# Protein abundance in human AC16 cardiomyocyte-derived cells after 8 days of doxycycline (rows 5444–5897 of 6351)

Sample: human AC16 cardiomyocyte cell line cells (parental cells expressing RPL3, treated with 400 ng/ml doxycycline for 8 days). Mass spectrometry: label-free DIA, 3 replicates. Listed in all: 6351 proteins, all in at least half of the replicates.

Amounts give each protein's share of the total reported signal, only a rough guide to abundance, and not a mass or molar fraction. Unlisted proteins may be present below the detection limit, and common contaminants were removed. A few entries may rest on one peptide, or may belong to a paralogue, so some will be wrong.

| Symbol | Share (ppm) |
| --- | --- |
| ALKBH7 | 7.5 |
| PAPOLG | 7.5 |
| ALKBH1 | 7.5 |
| STX6 | 7.5 |
| PPCDC | 7.5 |
| RNF34 | 7.4 |
| EFNB1 | 7.4 |
| SMIM23 | 7.4 |
| GGA3 | 7.4 |
| ZMYM2 | 7.4 |
| KMT2A | 7.4 |
| TTC38 | 7.4 |
| SCLT1 | 7.4 |
| ATP1A2 | 7.4 |
| KDM5A | 7.4 |
| TANC2 | 7.4 |
| IFT57 | 7.4 |
| EPB41 | 7.4 |
| SCML2 | 7.4 |
| INTS10 | 7.3 |
| NOPCHAP1 | 7.3 |
| STX2 | 7.3 |
| C1orf52 | 7.3 |
| TAX1BP1 | 7.3 |
| PRRC2B | 7.3 |
| SYNGR2 | 7.3 |
| MIF4GD | 7.3 |
| ZNRF2 | 7.3 |
| UBXN8 | 7.3 |
| ALKBH6 | 7.3 |
| FAM83G | 7.3 |
| C1orf174 | 7.3 |
| PEX1 | 7.3 |
| HSCB | 7.3 |
| MTERF4 | 7.3 |
| SYNE3 | 7.3 |
| MTMR12 | 7.3 |
| DAPK1 | 7.3 |
| CENPN | 7.2 |
| CUL7 | 7.2 |
| RILPL2 | 7.2 |
| RAPGEF6 | 7.2 |
| DTX3L | 7.2 |
| PRKD1 | 7.2 |
| FOXK2 | 7.2 |
| SSBP4 | 7.2 |
| ABCB8 | 7.2 |
| ZBTB43 | 7.2 |
| CERCAM | 7.2 |
| CBS | 7.2 |
| DOCK5 | 7.2 |
| MMS22L | 7.2 |
| HELZ | 7.2 |
| ATG2A | 7.2 |
| NFX1 | 7.1 |
| PEAK1 | 7.1 |
| LPCAT1 | 7.1 |
| SVIL | 7.1 |
| KIF13A | 7.1 |
| PGGT1B | 7.1 |
| PCCB | 7.1 |
| F8A1 | 7.1 |
| ARL14EP | 7.1 |
| HMGN5 | 7.1 |
| NDST1 | 7.1 |
| PRR12 | 7.1 |
| CHUK | 7 |
| CCDC97 | 7 |
| SPAG1 | 7 |
| SLC1A1 | 7 |
| DKK1 | 7 |
| ZMIZ2 | 7 |
| ING3 | 7 |
| RIPK2 | 7 |
| TRPS1 | 7 |
| CDC25C | 7 |
| NUBPL | 7 |
| GNPTG | 7 |
| GATA6 | 7 |
| TTC17 | 7 |
| METTL15 | 7 |
| ZNF280C | 7 |
| YAF2 | 7 |
| TMEM259 | 6.9 |
| CDKN1B | 6.9 |
| PDCD2L | 6.9 |
| SPTY2D1 | 6.9 |
| BTD | 6.9 |
| TNRC6A | 6.9 |
| THEMIS2 | 6.9 |
| PASK | 6.9 |
| SYNJ1 | 6.9 |
| NAXD | 6.9 |
| RGS20 | 6.9 |
| CINP | 6.9 |
| ITGB3 | 6.8 |
| TRAPPC13 | 6.8 |
| PIK3CA | 6.8 |
| NMNAT1 | 6.8 |
| SLC9A1 | 6.8 |
| MED13L | 6.8 |
| CLASRP | 6.8 |
| EEF1A2 | 6.8 |
| ALS2 | 6.8 |
| PPP2R2C | 6.8 |
| TSPAN9 | 6.8 |
| TFPI | 6.8 |
| POLR1H | 6.8 |
| TFPT | 6.8 |
| AFTPH | 6.8 |
| HOXC8 | 6.7 |
| MTMR14 | 6.7 |
| CDAN1 | 6.7 |
| HACD4 | 6.7 |
| EPB41L5 | 6.7 |
| INTS8 | 6.7 |
| ITGA7 | 6.7 |
| PIEZO1 | 6.7 |
| PPP4R3B | 6.7 |
| ATF7 | 6.7 |
| CRCP | 6.7 |
| RBCK1 | 6.7 |
| CNIH4 | 6.7 |
| TEPSIN | 6.7 |
| MAN1A2 | 6.6 |
| NSL1 | 6.6 |
| RNF146 | 6.6 |
| SAP30 | 6.6 |
| DHRS1 | 6.6 |
| CDC37L1 | 6.6 |
| COBLL1 | 6.6 |
| KIF18B | 6.6 |
| ETS1 | 6.6 |
| COQ8A | 6.5 |
| ARHGEF17 | 6.5 |
| SECISBP2L | 6.5 |
| ADAM15 | 6.5 |
| AZI2 | 6.5 |
| WDR54 | 6.5 |
| CAAP1 | 6.5 |
| FLCN | 6.5 |
| EXOC6 | 6.5 |
| SMG6 | 6.5 |
| KLF16 | 6.5 |
| AP5Z1 | 6.5 |
| TTC19 | 6.5 |
| NOA1 | 6.5 |
| TCEAL1 | 6.4 |
| PUDP | 6.4 |
| VPS41 | 6.4 |
| CASP9 | 6.4 |
| PXK | 6.4 |
| TAMM41 | 6.4 |
| GPSM1 | 6.4 |
| EXD2 | 6.4 |
| DNASE1L1 | 6.4 |
| GLCCI1 | 6.4 |
| ATG4A | 6.4 |
| DENND4C | 6.3 |
| TXNIP | 6.3 |
| TFAP2A | 6.3 |
| BRWD1 | 6.3 |
| NRGN | 6.3 |
| ZFYVE1 | 6.3 |
| NSRP1 | 6.3 |
| USP36 | 6.3 |
| BRPF3 | 6.3 |
| RBM4B | 6.3 |
| SMARCAL1 | 6.3 |
| DOLK | 6.3 |
| PRRX2 | 6.3 |
| ACADS | 6.2 |
| GCA | 6.2 |
| PTDSS2 | 6.2 |
| SETD2 | 6.2 |
| CENPQ | 6.2 |
| TENT4B | 6.2 |
| ZNF451 | 6.2 |
| SFT2D1 | 6.2 |
| MKRN1 | 6.2 |
| ELL | 6.2 |
| MED19 | 6.1 |
| ABLIM3 | 6.1 |
| PHKA2 | 6.1 |
| FOXP1 | 6.1 |
| RGS19 | 6.1 |
| USP34 | 6.1 |
| CHSY1 | 6.1 |
| SUOX | 6.1 |
| SUMF1 | 6.1 |
| POLR3A | 6.1 |
| SOS1 | 6.1 |
| SLC25A40 | 6.1 |
| PKP2 | 6.1 |
| PJA2 | 6.1 |
| TREX1 | 6.1 |
| RFX5 | 6.1 |
| RICTOR | 6.1 |
| STK11IP | 6.1 |
| GPATCH1 | 6.1 |
| OXSM | 6.1 |
| PINX1 | 6.1 |
| KIDINS220 | 6 |
| BLM | 6 |
| ANKRD40 | 6 |
| OSBPL1A | 6 |
| CTNNAL1 | 6 |
| RSBN1 | 6 |
| ZBTB7B | 6 |
| MAN2B2 | 6 |
| PSD3 | 6 |
| TUT7 | 6 |
| MTG2 | 6 |
| SIRT3 | 5.9 |
| LYRM7 | 5.9 |
| ARID5B | 5.9 |
| CNEP1R1 | 5.9 |
| CHST12 | 5.9 |
| SUPT7L | 5.9 |
| ATP11C | 5.9 |
| FANCA | 5.9 |
| GLUL | 5.9 |
| TRERF1 | 5.9 |
| CEP250 | 5.9 |
| RBL1 | 5.9 |
| TMX4 | 5.9 |
| CMIP | 5.9 |
| RB1CC1 | 5.9 |
| ATG4C | 5.9 |
| APLP2 | 5.9 |
| PRKCD | 5.9 |
| PCCA | 5.8 |
| TRPM4 | 5.8 |
| KANSL2 | 5.8 |
| TGFB2 | 5.8 |
| TAF2 | 5.8 |
| TCF12 | 5.8 |
| ZSWIM8 | 5.8 |
| NEK6 | 5.8 |
| GPAT4 | 5.8 |
| MAPKAP1 | 5.8 |
| CCDC9B | 5.8 |
| DYRK1A | 5.8 |
| CENPE | 5.8 |
| RNF10 | 5.8 |
| ALKBH4 | 5.8 |
| YY1AP1 | 5.8 |
| STIM2 | 5.8 |
| C6orf89 | 5.8 |
| INTS2 | 5.8 |
| FPGS | 5.8 |
| CXorf38 | 5.7 |
| UBAC2 | 5.7 |
| FOXM1 | 5.7 |
| ARRDC1 | 5.7 |
| MMACHC | 5.7 |
| IFT81 | 5.7 |
| HABP4 | 5.7 |
| DPY19L3 | 5.7 |
| RLF | 5.7 |
| MECR | 5.7 |
| APBA3 | 5.7 |
| EVI5 | 5.7 |
| FOXC1 | 5.7 |
| TMEM147 | 5.7 |
| RC3H2 | 5.7 |
| SENP1 | 5.6 |
| USP1 | 5.6 |
| MTRR | 5.6 |
| ODF2 | 5.6 |
| GMEB1 | 5.6 |
| FBXL12 | 5.6 |
| WDR37 | 5.6 |
| ILRUN | 5.6 |
| AP4E1 | 5.6 |
| IFIT1 | 5.6 |
| EAPP | 5.6 |
| APBB2 | 5.6 |
| NFATC3 | 5.6 |
| ENPP4/ENPP7 | 5.6 |
| QSOX1 | 5.6 |
| PFKFB3 | 5.5 |
| ZNHIT6 | 5.5 |
| PARP12 | 5.5 |
| ZBTB4 | 5.5 |
| ZNG1A/ZNG1B | 5.5 |
| WRN | 5.5 |
| NCOA3 | 5.5 |
| CRIM1 | 5.5 |
| FBLN2 | 5.5 |
| IFT74 | 5.5 |
| CRTC2 | 5.5 |
| POU2F1 | 5.5 |
| ALKBH3 | 5.4 |
| SP2 | 5.4 |
| PWWP2A | 5.4 |
| ZNF292 | 5.4 |
| UBP1 | 5.4 |
| SLC20A1 | 5.4 |
| TAPT1 | 5.4 |
| HAUS2 | 5.4 |
| TBC1D2B | 5.4 |
| DMXL2 | 5.4 |
| GLIPR1 | 5.4 |
| ZMYM1 | 5.4 |
| PTPRJ | 5.4 |
| FBXO28 | 5.4 |
| GIGYF1 | 5.4 |
| JMJD1C | 5.4 |
| NANP | 5.4 |
| DONSON | 5.3 |
| MTFR1L | 5.3 |
| SIRT6 | 5.3 |
| MAPKAPK3 | 5.3 |
| ANKRD27 | 5.3 |
| COL10A1 | 5.3 |
| CHKA | 5.3 |
| N4BP1 | 5.3 |
| PAGR1 | 5.3 |
| GDAP2 | 5.3 |
| SLC25A15 | 5.3 |
| TBC1D22B | 5.3 |
| IFT22 | 5.3 |
| ZFC3H1 | 5.3 |
| POLG | 5.3 |
| TMEM131 | 5.2 |
| RNF121 | 5.2 |
| BDH1 | 5.2 |
| ABL2 | 5.2 |
| SPPL2B | 5.2 |
| ATM | 5.2 |
| GALC | 5.2 |
| COQ6 | 5.2 |
| TRMT61B | 5.2 |
| LRRC1 | 5.2 |
| TMEM181 | 5.2 |
| ANKRD44 | 5.2 |
| PARS2 | 5.2 |
| ARAP3 | 5.2 |
| ATP13A3 | 5.2 |
| BANP | 5.2 |
| CREB5 | 5.2 |
| IQCJ-SCHIP1/SCHIP1 | 5.2 |
| HINT3 | 5.1 |
| BCAS3 | 5.1 |
| CLN5 | 5.1 |
| ABHD11 | 5.1 |
| UBR3 | 5.1 |
| MICALL2 | 5.1 |
| SPIRE1 | 5.1 |
| YAE1 | 5.1 |
| DRAM2 | 5.1 |
| RAD51C | 5.1 |
| MTO1 | 5.1 |
| CACUL1 | 5.1 |
| CARMIL1 | 5.1 |
| COQ3 | 5.1 |
| REEP2 | 5.1 |
| MADD | 5 |
| FUCA2 | 5 |
| TLN2 | 5 |
| MMP2 | 5 |
| MLLT11 | 5 |
| TGFB1 | 5 |
| MIER3 | 5 |
| NSMCE4A | 5 |
| GRK2 | 5 |
| CA13 | 5 |
| TRMU | 5 |
| DMXL1 | 5 |
| GPRIN1 | 5 |
| KCTD17 | 5 |
| AGTPBP1 | 5 |
| SYNM | 5 |
| FAM210B | 5 |
| DUSP11 | 5 |
| ARFIP2 | 5 |
| RELL1 | 4.9 |
| KLHDC3 | 4.9 |
| POLR3E | 4.9 |
| NSMCE1 | 4.9 |
| KMT2D | 4.9 |
| GPATCH2 | 4.9 |
| MSRB3 | 4.9 |
| SYNPO | 4.9 |
| YIPF2 | 4.9 |
| R3HCC1 | 4.9 |
| AMOTL2 | 4.9 |
| SH3PXD2A | 4.9 |
| ZDHHC13 | 4.8 |
| PHKB | 4.8 |
| DDX59 | 4.8 |
| ABCB10 | 4.8 |
| TRPC4AP | 4.8 |
| MTMR3 | 4.8 |
| NPHP3 | 4.8 |
| USP32 | 4.8 |
| ASNSD1 | 4.8 |
| EPB41L1 | 4.8 |
| GORAB | 4.8 |
| FANCG | 4.8 |
| R3HDM1 | 4.8 |
| AGAP3 | 4.8 |
| VRK2 | 4.8 |
| SLC41A3 | 4.8 |
| ZNF146 | 4.8 |
| CSGALNACT2 | 4.8 |
| POC5 | 4.8 |
| ABCC4 | 4.8 |
| DNAJC16 | 4.7 |
| FAM234B | 4.7 |
| SLC38A10 | 4.7 |
| FOXJ3 | 4.7 |
| MEIS1 | 4.7 |
| NRG1 | 4.7 |
| UBN1 | 4.7 |
| SMC6 | 4.7 |
| SERPINB7 | 4.7 |
| ARMH3 | 4.7 |
| MFSD6 | 4.7 |
| TGM2 | 4.7 |
| HLA-E | 4.6 |
| PCGF5 | 4.6 |
| LRRC8D | 4.6 |
| LRP6 | 4.6 |
| FUT8 | 4.6 |
| ALAS1 | 4.6 |
| MND1 | 4.6 |
| CEP78 | 4.6 |
| STXBP4 | 4.6 |
| TBX3 | 4.6 |
| ZNF217 | 4.6 |
| CCDC186 | 4.6 |
| TMEM127 | 4.6 |
| FBXO21 | 4.6 |
| HPDL | 4.6 |
| STARD5 | 4.6 |
| C18orf21 | 4.6 |
| DNAJC14 | 4.6 |
| CTAGE1/MIA2 | 4.6 |
| ZC3H8 | 4.6 |
| HIP1R | 4.6 |
| RLIG1 | 4.5 |
| LCOR | 4.5 |
| SMYD2 | 4.5 |
| WDR89 | 4.5 |
| HDAC3 | 4.5 |
| PMS1 | 4.5 |
| JAM3 | 4.5 |
| RHPN2 | 4.5 |
| PHAF1 | 4.5 |
| ZFHX4 | 4.5 |
| PARP2 | 4.5 |
| ZNF318 | 4.5 |